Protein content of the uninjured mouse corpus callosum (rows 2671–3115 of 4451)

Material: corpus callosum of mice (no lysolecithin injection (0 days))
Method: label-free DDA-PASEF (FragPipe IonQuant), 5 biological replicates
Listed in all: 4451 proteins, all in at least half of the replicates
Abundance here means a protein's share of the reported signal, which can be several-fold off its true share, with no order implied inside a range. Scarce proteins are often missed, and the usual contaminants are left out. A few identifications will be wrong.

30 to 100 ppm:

| Gene | Name |
| --- | --- |
| Aacs | Acetoacetyl-CoA synthetase |
| Aamdc | Mth938 domain-containing protein |
| Abca1 | Phospholipid-transporting ATPase ABCA1 |
| Abcb9 | ABC-type oligopeptide transporter ABCB9 |
| Abcf1 | ATP-binding cassette sub-family F member 1 |
| Abcg1 | ATP-binding cassette sub-family G member 1 |
| Abcg2 | Broad substrate specificity ATP-binding cassette transporter ABCG2 |
| Abhd10 | Palmitoyl-protein thioesterase ABHD10, mitochondrial |
| Abhd11 | sn-1-specific diacylglycerol lipase ABHD11 |
| Abhd4 | (Lyso)-N-acylphosphatidylethanolamine lipase |
| Ablim1 | Actin-binding LIM protein 1 |
| Acads | Short-chain specific acyl-CoA dehydrogenase, mitochondrial |
| Acbd3 | Golgi resident protein GCP60 |
| Acot1 | Acyl-coenzyme A thioesterase 1 |
| Acsf3 | Malonate--CoA ligase ACSF3, mitochondrial |
| Actg2 | Actin, gamma-enteric smooth muscle |
| Adcy1 | Adenylate cyclase type 1 |
| Adi1 | Acireductone dioxygenase |
| Agps | Alkyldihydroxyacetonephosphate synthase, peroxisomal |
| Akap10 | A-kinase anchor protein 10, mitochondrial |
| Akap7 | A-kinase anchor protein 7 isoform gamma |
| Aldh3b1 | Aldehyde dehydrogenase family 3 member B1 |
| Ank1 | Ankyrin-1 |
| Ankmy2 | Ankyrin repeat and MYND domain-containing protein 2 |
| Ankrd13a | Ankyrin repeat domain-containing protein 13A |
| Anxa3 | Annexin A3 |
| Appl2 | DCC-interacting protein 13-beta |
| Aprt | Adenine phosphoribosyltransferase |
| Arfgap2 | ADP-ribosylation factor GTPase-activating protein 2 |
| Arfgef1 | Brefeldin A-inhibited guanine nucleotide-exchange protein 1 |
| Arhgap32 | Rho GTPase-activating protein 32 |
| Arhgef2 | Rho guanine nucleotide exchange factor 2 |
| Armc8 | Armadillo repeat-containing protein 8 |
| Arpin | Arpin |
| Asns | Asparagine synthetase [glutamine-hydrolyzing] |
| Atat1 | Alpha-tubulin N-acetyltransferase 1 |
| Atp13a1 | Endoplasmic reticulum transmembrane helix translocase |
| Atpaf1 | ATP synthase mitochondrial F1 complex assembly factor 1 |
| Atxn2 | Ataxin-2 |
| Bckdhb | 2-oxoisovalerate dehydrogenase subunit beta, mitochondrial |
| Bcs1l | Mitochondrial chaperone BCS1 |
| Bpgm | Bisphosphoglycerate mutase |
| Brd4 | Bromodomain-containing protein 4 |
| Cacna1e | Voltage-dependent R-type calcium channel subunit alpha-1E |
| Cacna2d3 | Voltage-dependent calcium channel subunit alpha-2/delta-3 |
| Cacnb1 | Voltage-dependent L-type calcium channel subunit beta-1 |
| Cacnb3 | Voltage-dependent L-type calcium channel subunit beta-3 |
| Cacnb4 | Voltage-dependent L-type calcium channel subunit beta-4 |
| Cacng3 | Voltage-dependent calcium channel gamma-3 subunit |
| Camlg | Guided entry of tail-anchored proteins factor CAMLG |
| Camsap3 | Calmodulin-regulated spectrin-associated protein 3 |
| Castor2 | Cytosolic arginine sensor for mTORC1 subunit 2 |
| Cbl | E3 ubiquitin-protein ligase CBL |
| Ccar1 | Cell division cycle and apoptosis regulator protein 1 |
| Ccar2 | Cell cycle and apoptosis regulator protein 2 |
| Ccdc127 | Coiled-coil domain-containing protein 127 |
| Ccdc25 | Coiled-coil domain-containing protein 25 |
| Ccdc43 | Coiled-coil domain-containing protein 43 |
| Ccdc92 | Coiled-coil domain-containing protein 92 |
| Ccz1 | Vacuolar fusion protein CCZ1 homolog |
| Cd151 | CD151 antigen |
| Cdc42ep4 | Cdc42 effector protein 4 |
| Cdk14 | Cyclin-dependent kinase 14 |
| Celf1 | CUGBP Elav-like family member 1 |
| Cetn2 | Centrin-2 |
| Chga | Chromogranin-A |
| Chrm4 | Muscarinic acetylcholine receptor M4 |
| Cisd3 | CDGSH iron-sulfur domain-containing protein 3, mitochondrial |
| Clcn4 | H(+)/Cl(-) exchange transporter 4 |
| Clmn | Calmin |
| Clvs1 | Clavesin-1 |
| Cmbl | Carboxymethylenebutenolidase homolog |
| Cnot1 | CCR4-NOT transcription complex subunit 1 |
| Cnpy3 | Protein canopy homolog 3 |
| Cpeb3 | Cytoplasmic polyadenylation element-binding protein 3 |
| Cpox | Oxygen-dependent coproporphyrinogen-III oxidase, mitochondrial |
| Cpsf6 | Cleavage and polyadenylation specificity factor subunit 6 |
| Cpsf7 | Cleavage and polyadenylation specificity factor subunit 7 |
| Cpt1c | Palmitoyl thioesterase CPT1C |
| Cr1l | Complement component receptor 1-like protein |
| Cracd | Capping protein-inhibiting regulator of actin dynamics |
| Creld1 | Protein disulfide isomerase Creld1 |
| Crip1 | Cysteine-rich protein 1 |
| Cryzl1 | Quinone oxidoreductase-like protein 1 |
| Csk | Tyrosine-protein kinase CSK |
| Csnk1a1 | Casein kinase I isoform alpha |
| Cstf2 | Cleavage stimulation factor subunit 2 |
| Ctnna1 | Catenin alpha-1 |
| Cygb | Cytoglobin |
| Dcaf7 | DDB1- and CUL4-associated factor 7 |
| Ddhd1 | Phospholipase DDHD1 |
| Ddhd2 | Triacylglycerol hydrolase DDHD2 |
| Ddi2 | Protein DDI1 homolog 2 |
| Dgat1 | Diacylglycerol O-acyltransferase 1 |
| Dgke | Diacylglycerol kinase epsilon |
| Dgkh | Diacylglycerol kinase eta |
| Dhrs4 | Dehydrogenase/reductase SDR family member 4 |
| Dhrs7 | Dehydrogenase/reductase SDR family member 7 |
| Dlgap4 | Disks large-associated protein 4 |
| Dmd | Dystrophin |
| Dnaja3 | DnaJ homolog subfamily A member 3, mitochondrial |
| Dnajb6 | DnaJ homolog subfamily B member 6 |
| Dnal1 | Dynein axonemal light chain 1 |
| Dpm1 | Dolichol-phosphate mannosyltransferase subunit 1 |
| Dpp9 | Dipeptidyl peptidase 9 |
| Dtx3 | Probable E3 ubiquitin-protein ligase DTX3 |
| Dusp15 | Dual specificity protein phosphatase 15 |
| Dynlt1 | Dynein light chain Tctex-type 1 |
| Ech1 | Delta(3,5)-Delta(2,4)-dienoyl-CoA isomerase, mitochondrial |
| Ecpas | Proteasome adapter and scaffold protein ECM29 |
| Edf1 | Endothelial differentiation-related factor 1 |
| Edil3 | EGF-like repeat and discoidin I-like domain-containing protein 3 |
| Eef1e1 | Eukaryotic translation elongation factor 1 epsilon-1 |
| Eefsec | Selenocysteine-specific elongation factor |
| Efnb2 | Ephrin-B2 |
| Ehd4 | EH domain-containing protein 4 |
| Eif2b1 | Translation initiation factor eIF2B subunit alpha |
| Eif2b5 | Translation initiation factor eIF2B subunit epsilon |
| Elmod1 | ELMO domain-containing protein 1 |
| Elp1 | Elongator complex protein 1 |
| Emc10 | ER membrane protein complex subunit 10 |
| Emc3 | ER membrane protein complex subunit 3 |
| Emc4 | ER membrane protein complex subunit 4 |
| Emc7 | Endoplasmic reticulum membrane protein complex subunit 7 |
| Eml2 | Echinoderm microtubule-associated protein-like 2 |
| Ephb3 | Ephrin type-B receptor 3 |
| Erbb4 | Receptor tyrosine-protein kinase erbB-4 |
| Exoc6b | Exocyst complex component 6B |
| Exosc7 | Exosome complex exonuclease RRP42 |
| F8a1 | 40-kDa huntingtin-associated protein |
| Faim | Fas apoptotic inhibitory molecule 1 |
| Farp1 | FERM, ARHGEF and pleckstrin domain-containing protein 1 |
| Fbxl15 | F-box/LRR-repeat protein 15 |
| Fbxo22 | F-box only protein 22 |
| Fgf1 | Fibroblast growth factor 1 |
| Fibp | Acidic fibroblast growth factor intracellular-binding protein |
| Fkbp1b | Peptidyl-prolyl cis-trans isomerase FKBP1B |
| Flna | Filamin-A |
| Fnta | Protein farnesyltransferase/geranylgeranyltransferase type-1 subunit alpha |
| Folh1 | Glutamate carboxypeptidase 2 |
| G6pc3 | Glucose-6-phosphatase 3 |
| Gabbr1 | Gamma-aminobutyric acid type B receptor subunit 1 |
| Gabrb1 | Gamma-aminobutyric acid receptor subunit beta-1 |
| Gabrb2 | Gamma-aminobutyric acid receptor subunit beta-2 |
| Galnt2 | Polypeptide N-acetylgalactosaminyltransferase 2 |
| Gba2 | Non-lysosomal glucosylceramidase |
| Gbe1 | 1,4-alpha-glucan-branching enzyme |
| Gcdh | Glutaryl-CoA dehydrogenase, mitochondrial |
| Get1 | Guided entry of tail-anchored proteins factor 1 |
| Gfer | FAD-linked sulfhydryl oxidase ALR |
| Gfm1 | Elongation factor G, mitochondrial |
| Gfra2 | GDNF family receptor alpha-2 |
| Ghitm | Growth hormone-inducible transmembrane protein |
| Gigyf2 | GRB10-interacting GYF protein 2 |
| Gmds | GDP-mannose 4,6 dehydratase |
| Gmppb | Mannose-1-phosphate guanylyltransferase catalytic subunit beta |
| Gmpr2 | GMP reductase 2 |
| Gpr162 | Probable G-protein coupled receptor 162 |
| Gpt2 | Alanine aminotransferase 2 |
| Gramd1b | Protein Aster-B |
| Grm5 | Metabotropic glutamate receptor 5 |
| H1-3 | Histone H1.3 |
| H2ac21 | Histone H2A type 2-B |
| Hbs1l | HBS1-like protein |
| Hdac1 | Histone deacetylase 1 |
| Hdhd3 | Haloacid dehalogenase-like hydrolase domain-containing protein 3 |
| Heatr6 | HEAT repeat-containing protein 6 |
| Hmgb3 | High mobility group protein B3 |
| Hmgn3 | High mobility group nucleosome-binding domain-containing protein 3 |
| Hnrnpf | Heterogeneous nuclear ribonucleoprotein F |
| Hopx | Homeodomain-only protein |
| Htatsf1 | 17S U2 SnRNP complex component HTATSF1 |
| Hypk | Huntingtin-interacting protein K |
| Inpp5f | Phosphatidylinositide phosphatase SAC2 |
| Ipcef1 | Interactor protein for cytohesin exchange factors 1 |
| Ipo4 | Importin-4 |
| Isca2 | Iron-sulfur cluster assembly 2 homolog, mitochondrial |
| Itgav | Integrin alpha-V |
| Itpr2 | Inositol 1,4,5-trisphosphate-gated calcium channel ITPR2 |
| Jagn1 | Protein jagunal homolog 1 |
| Jam2 | Junctional adhesion molecule B |
| Kcmf1 | E3 ubiquitin-protein ligase KCMF1 |
| Kcna6 | Potassium voltage-gated channel subfamily A member 6 |
| Kcnab1 | Voltage-gated potassium channel subunit beta-1 |
| Kdsr | 3-ketodihydrosphingosine reductase |
| Kif5a | Kinesin heavy chain isoform 5A |
| Ksr1 | Kinase suppressor of Ras 1 |
| Lamp5 | Lysosome-associated membrane glycoprotein 5 |
| Lamtor3 | Ragulator complex protein LAMTOR3 |
| Lamtor5 | Ragulator complex protein LAMTOR5 |
| Larp6 | La-related protein 6 |
| Lcp1 | Plastin-2 |
| Lhpp | Phospholysine phosphohistidine inorganic pyrophosphate phosphatase |
| Lman2 | Vesicular integral-membrane protein VIP36 |
| Lmbrd1 | Lysosomal cobalamin transport escort protein LMBD1 |
| Lnpep | Leucyl-cystinyl aminopeptidase |
| Lpcat4 | Lysophospholipid acyltransferase LPCAT4 |
| Lpgat1 | Acyl-CoA:lysophosphatidylglycerol acyltransferase 1 |
| Lrpap1 | Alpha-2-macroglobulin receptor-associated protein |
| Lrrc4b | Leucine-rich repeat-containing protein 4B |
| Lsm12 | Protein LSM12 |
| Lsm3 | U6 snRNA-associated Sm-like protein LSm3 |
| Lsm8 | U6 snRNA-associated Sm-like protein LSm8 |
| Luzp1 | Leucine zipper protein 1 |
| Lyrm4 | LYR motif-containing protein 4 |
| Lysmd2 | LysM and putative peptidoglycan-binding domain-containing protein 2 |
| Maea | E3 ubiquitin-protein transferase MAEA |
| Map4k4 | Mitogen-activated protein kinase kinase kinase kinase 4 |
| Mapk8 | Mitogen-activated protein kinase 8 |
| Mark3 | MAP/microtubule affinity-regulating kinase 3 |
| Mars2 | Methionine--tRNA ligase, mitochondrial |
| Mcat | Malonyl-CoA-acyl carrier protein transacylase, mitochondrial |
| Micall1 | MICAL-like protein 1 |
| Micu3 | Calcium uptake protein 3, mitochondrial |
| Mien1 | Migration and invasion enhancer 1 |
| Mix23 | Protein MIX23 |
| Mob1b | MOB kinase activator 1B |
| Mpdz | Multiple PDZ domain protein |
| Mri1 | Methylthioribose-1-phosphate isomerase |
| Msmo1 | Methylsterol monooxygenase 1 |
| Msrb2 | Methionine-R-sulfoxide reductase B2, mitochondrial |
| Mtmr12 | Myotubularin-related protein 12 |
| Mtmr6 | Phosphatidylinositol-3,5-bisphosphate 3-phosphatase MTMR6 |
| Mtmr9 | Myotubularin-related protein 9 |
| Mtss2 | Protein MTSS 2 |
| Mvb12b | Multivesicular body subunit 12B |
| Mxra7 | Matrix-remodeling-associated protein 7 |
| Myh9 | Myosin-9 |
| Naa10 | N-alpha-acetyltransferase 10 |
| Naa50 | N-alpha-acetyltransferase 50 |
| Naga | Alpha-N-acetylgalactosaminidase |
| Nasp | Nuclear autoantigenic sperm protein |
| Nck2 | Cytoplasmic protein NCK2 |
| Ncln | BOS complex subunit NCLN |
| Ncstn | Nicastrin |
| Ndc1 | Nucleoporin NDC1 |
| Ndufaf3 | NADH dehydrogenase [ubiquinone] 1 alpha subcomplex assembly factor 3 |
| Ndufaf4 | NADH dehydrogenase [ubiquinone] 1 alpha subcomplex assembly factor 4 |
| Nell2 | Protein kinase C-binding protein NELL2 |
| Neo1 | Neogenin |
| Nhlrc2 | NHL repeat-containing protein 2 |
| Nipa1 | Magnesium transporter NIPA1 |
| Nlgn2 | Neuroligin-2 |
| Noct | Nocturnin |
| Npc1 | NPC intracellular cholesterol transporter 1 |
| Nrbp1 | Nuclear receptor-binding protein |
| Nrbp2 | Nuclear receptor-binding protein 2 |
| Nrdc | Nardilysin |
| Nsdhl | Sterol-4-alpha-carboxylate 3-dehydrogenase, decarboxylating |
| Nt5c2 | Cytosolic purine 5'-nucleotidase |
| Nt5m | 5'(3')-deoxyribonucleotidase, mitochondrial |
| Nudcd1 | NudC domain-containing protein 1 |
| Nudcd2 | NudC domain-containing protein 2 |
| Nudt9 | ADP-ribose pyrophosphatase, mitochondrial |
| Ocrl | Inositol polyphosphate 5-phosphatase OCRL |
| Ogfr | Opioid growth factor receptor |
| Osbpl2 | Oxysterol-binding protein-related protein 2 |
| Osbpl6 | Oxysterol-binding protein-related protein 6 |
| Ostf1 | Osteoclast-stimulating factor 1 |
| Otud7b | OTU domain-containing protein 7B |
| P2ry12 | P2Y purinoceptor 12 |
| Pam | Peptidyl-glycine alpha-amidating monooxygenase |
| Pcbp4 | Poly(rC)-binding protein 4 |
| Pcyox1l | Prenylcysteine oxidase 1-like |
| Pde6d | Retinal rod rhodopsin-sensitive cGMP 3',5'-cyclic phosphodiesterase subunit delta |
| Pdk1 | [Pyruvate dehydrogenase (acetyl-transferring)] kinase isozyme 1, mitochondrial |
| Pdp1 | [Pyruvate dehydrogenase [acetyl-transferring]]-phosphatase 1, mitochondrial |
| Pdpr | Pyruvate dehydrogenase phosphatase regulatory subunit, mitochondrial |
| Pdxdc1 | Pyridoxal-dependent decarboxylase domain-containing protein 1 |
| Pdzd8 | PDZ domain-containing protein 8 |
| Pex11b | Peroxisomal membrane protein 11B |
| Pgam2 | Phosphoglycerate mutase 2 |
| Phaf1 | Phagosome assembly factor 1 |
| Phlpp1 | PH domain leucine-rich repeat-containing protein phosphatase 1 |
| Pick1 | PRKCA-binding protein |
| Pigk | GPI-anchor transamidase |
| Pik3ca | Phosphatidylinositol 4,5-bisphosphate 3-kinase catalytic subunit alpha isoform |
| Pik3r1 | Phosphatidylinositol 3-kinase regulatory subunit alpha |
| Pin4 | Peptidyl-prolyl cis-trans isomerase NIMA-interacting 4 |
| Pip4p2 | Type 2 phosphatidylinositol 4,5-bisphosphate 4-phosphatase |
| Pja2 | E3 ubiquitin-protein ligase Praja-2 |
| Plgrkt | Plasminogen receptor (KT) |
| Plscr3 | Phospholipid scramblase 3 |
| Plxnb2 | Plexin-B2 |
| Polr2h | DNA-directed RNA polymerases I, II, and III subunit RPABC3 |
| Ppil1 | Peptidyl-prolyl cis-trans isomerase-like 1 |
| Ppm1g | Protein phosphatase 1G |
| Ppp1r8 | Nuclear inhibitor of protein phosphatase 1 |
| Ppp2r2c | Serine/threonine-protein phosphatase 2A 55 kDa regulatory subunit B gamma isoform |
| Ppp2r5b | Serine/threonine-protein phosphatase 2A 56 kDa regulatory subunit beta isoform |
| Prex1 | Phosphatidylinositol 3,4,5-trisphosphate-dependent Rac exchanger 1 protein |
| Prkab2 | 5'-AMP-activated protein kinase subunit beta-2 |
| Prrc2a | Protein PRRC2A |
| Psme2 | Proteasome activator complex subunit 2 |
| Psmf1 | Proteasome inhibitor PI31 subunit |
| Ptgr3 | Prostaglandin reductase-3 |
| Ptpn23 | Tyrosine-protein phosphatase non-receptor type 23 |
| Pym1 | Partner of Y14 and mago |
| Q3UE31 | Uncharacterized protein KIAA0930 homolog |
| Q91V76 | Ester hydrolase C11orf54 homolog |
| Rab15 | Ras-related protein Rab-15 |
| Rad23a | UV excision repair protein RAD23 homolog A |
| Rae1 | mRNA export factor |
| Ralbp1 | RalA-binding protein 1 |
| Ranbp3 | Ran-binding protein 3 |
| Rap2c | Ras-related protein Rap-2c |
| Rapgef4 | Rap guanine nucleotide exchange factor 4 |
| Rbp1 | Retinol-binding protein 1 |
| Rcc2 | Protein RCC2 |
| Rell2 | RELT-like protein 2 |
| Retreg3 | Reticulophagy regulator 3 |
| Rexo2 | Oligoribonuclease, mitochondrial |
| Rgs7bp | Regulator of G-protein signaling 7-binding protein |
| Rictor | Rapamycin-insensitive companion of mTOR |
| Rin1 | Ras and Rab interactor 1 |
| Rlbp1 | Retinaldehyde-binding protein 1 |
| Rmc1 | Regulator of MON1-CCZ1 complex |
| Rmnd1 | Required for meiotic nuclear division protein 1 homolog |
| Rnf11 | RING finger protein 11 |
| Rpe | Ribulose-phosphate 3-epimerase |
| Rpl26 | Large ribosomal subunit protein uL24 |
| Rpl35 | Large ribosomal subunit protein uL29 |
| Rpl38 | Large ribosomal subunit protein eL38 |
| Rps15 | Small ribosomal subunit protein uS19 |
| Rps3a | Small ribosomal subunit protein eS1 |
| Rps6 | Small ribosomal subunit protein eS6 |
| Rps6ka1 | Ribosomal protein S6 kinase alpha-1 |
| Rps6ka5 | Ribosomal protein S6 kinase alpha-5 |
| Rps6kb1 | Ribosomal protein S6 kinase beta-1 |
| Rras | Ras-related protein R-Ras |
| Rsu1 | Ras suppressor protein 1 |
| Safb | Scaffold attachment factor B1 |
| Scn3b | Sodium channel regulatory subunit beta-3 |
| Sco2 | Protein SCO2 homolog, mitochondrial |
| Scyl2 | SCY1-like protein 2 |
| Sec23b | Protein transport protein Sec23B |
| Selenof | Selenoprotein F |
| Sema4d | Semaphorin-4D |
| Serinc5 | Serine incorporator 5 |
| Setd3 | Actin-histidine N-methyltransferase |
| Sez6l | Seizure 6-like protein |
| Sf3a1 | Splicing factor 3A subunit 1 |
| Sf3b3 | Splicing factor 3B subunit 3 |
| Sf3b5 | Splicing factor 3B subunit 5 |
| Sh3bp1 | SH3 domain-binding protein 1 |
| Skic8 | Superkiller complex protein 8 |
| Slc12a9 | Solute carrier family 12 member 9 |
| Slc20a2 | Sodium-dependent phosphate transporter 2 |
| Slc23a2 | Solute carrier family 23 member 2 |
| Slc25a42 | Mitochondrial coenzyme A transporter SLC25A42 |
| Slc27a1 | Long-chain fatty acid transport protein 1 |
| Slc7a11 | Cystine/glutamate transporter |
| Smarcc2 | SWI/SNF complex subunit SMARCC2 |
| Smc3 | Structural maintenance of chromosomes protein 3 |
| Smcr8 | Guanine nucleotide exchange protein SMCR8 |
| Smu1 | WD40 repeat-containing protein SMU1 |
| Smyd5 | Protein-lysine N-trimethyltransferase SMYD5 |
| Snap29 | Synaptosomal-associated protein 29 |
| Snph | Syntaphilin |
| Snrpa | U1 small nuclear ribonucleoprotein A |
| Snrpb | Small nuclear ribonucleoprotein-associated protein B |
| Snrpg | Small nuclear ribonucleoprotein G |
| Snu13 | NHP2-like protein 1 |
| Snx16 | Sorting nexin-16 |
| Sphk2 | Sphingosine kinase 2 |
| Spon1 | Spondin-1 |
| Srpk2 | SRSF protein kinase 2 |
| Srprb | Signal recognition particle receptor subunit beta |
| Srsf4 | Serine/arginine-rich splicing factor 4 |
| Stambp | STAM-binding protein |
| Stim1 | Stromal interaction molecule 1 |
| Strip1 | Striatin-interacting protein 1 |
| Stx5 | Syntaxin-5 |
| Syngap1 | Ras/Rap GTPase-activating protein SynGAP |
| Synrg | Synergin gamma |
| Syt12 | Synaptotagmin-12 |
| Syt7 | Synaptotagmin-7 |
| Tab1 | TGF-beta-activated kinase 1 and MAP3K7-binding protein 1 |
| Tanc1 | Protein TANC1 |
| Tanc2 | Protein TANC2 |
| Taok1 | Serine/threonine-protein kinase TAO1 |
| Tbc1d15 | TBC1 domain family member 15 |
| Tbc1d17 | TBC1 domain family member 17 |
| Tbc1d5 | TBC1 domain family member 5 |
| Tbr1 | T-box brain protein 1 |
| Tdrkh | Tudor and KH domain-containing protein |
| Tenm4 | Teneurin-4 |
| Tesc | Calcineurin B homologous protein 3 |
| Thbs4 | Thrombospondin-4 |
| Thnsl1 | Threonine synthase-like 1 |
| Timm22 | Mitochondrial import inner membrane translocase subunit Tim22 |
| Tm9sf3 | Transmembrane 9 superfamily member 3 |
| Tmbim1 | Protein lifeguard 3 |
| Tmcc2 | Transmembrane and coiled-coil domains protein 2 |
| Tmed4 | Transmembrane emp24 domain-containing protein 4 |
| Tmem126a | Transmembrane protein 126A |
| Tmem132a | Transmembrane protein 132A |
| Tmem14c | Transmembrane protein 14C |
| Tmem263 | Transmembrane protein 263 |
| Tmem38a | Trimeric intracellular cation channel type A |
| Tmem94 | Transmembrane protein 94 |
| Tmem9b | Transmembrane protein 9B |
| Tmx1 | Thioredoxin-related transmembrane protein 1 |
| Tnpo3 | Transportin-3 |
| Tomm40l | Mitochondrial import receptor subunit TOM40B |
| Tprn | Taperin |
| Trappc1 | Trafficking protein particle complex subunit 1 |
| Trappc10 | Trafficking protein particle complex subunit 10 |
| Trmt112 | Multifunctional methyltransferase subunit TRM112-like protein |
| Trpv2 | Transient receptor potential cation channel subfamily V member 2 |
| Tsc1 | Hamartin |
| Tsc2 | Tuberin |
| Tsc22d3 | TSC22 domain family protein 3 |
| Tspan15 | Tetraspanin-15 |
| Ttc9 | Tetratricopeptide repeat protein 9A |
| Ttyh3 | Protein tweety homolog 3 |
| Tubb6 | Tubulin beta-6 chain |
| Tusc3 | Dolichyl-diphosphooligosaccharide--protein glycosyltransferase subunit TUSC3 |
| Txndc5 | Thioredoxin domain-containing protein 5 |
| Ube2e2 | Ubiquitin-conjugating enzyme E2 E2 |
| Ube3c | Ubiquitin-protein ligase E3C |
| Ube4b | Ubiquitin conjugation factor E4 B |
| Ubl4a | Ubiquitin-like protein 4A |
| Ubr1 | E3 ubiquitin-protein ligase UBR1 |
| Ufd1 | Ubiquitin recognition factor in ER-associated degradation protein 1 |
| Ufm1 | Ubiquitin-fold modifier 1 |
| Uprt | Uracil phosphoribosyltransferase homolog |
| Usp19 | Ubiquitin carboxyl-terminal hydrolase 19 |
| Usp54 | Ubiquitin carboxyl-terminal hydrolase 54 |
| Vac14 | Protein VAC14 homolog |
| Vps18 | Vacuolar protein sorting-associated protein 18 homolog |
| Vps33a | Vacuolar protein sorting-associated protein 33A |
| Vps37b | Vacuolar protein sorting-associated protein 37B |
| Wdfy3 | WD repeat and FYVE domain-containing protein 3 |
| Wdr11 | WD repeat-containing protein 11 |
| Wdr54 | WD repeat-containing protein 54 |
| Wdr81 | WD repeat-containing protein 81 |
| Wipf2 | WAS/WASL-interacting protein family member 2 |
| Yars2 | Tyrosine--tRNA ligase, mitochondrial |
| Ythdf3 | YTH domain-containing family protein 3 |
| Zbtb8os | Protein archease |
| Zfyve1 | Zinc finger FYVE domain-containing protein 1 |
| Znf207 | BUB3-interacting and GLEBS motif-containing protein ZNF207 |
| Znf428 | Zinc finger protein 428 |
| Zyg11b | Protein zyg-11 homolog B |